## PA14_72020 (Glycosyltransferase) in Pseudomonas aeruginosa

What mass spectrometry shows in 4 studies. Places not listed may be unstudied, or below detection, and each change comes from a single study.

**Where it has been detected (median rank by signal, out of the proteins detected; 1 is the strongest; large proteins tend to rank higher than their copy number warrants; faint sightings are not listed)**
- cultured cells	#1400 of 2600 (2 studies, 1000 to 1800)

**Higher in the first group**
- Pseudomonas aeruginosa UCBPP-PA14 cells in MOPS minimal medium; nutrient-replete growth vs 48 h nitrogen starvation: 6.7× (n=4)
- Pseudomonas aeruginosa PA14 liquid cultures; 6 h vs 1 h of growth: 1.6× (n=4)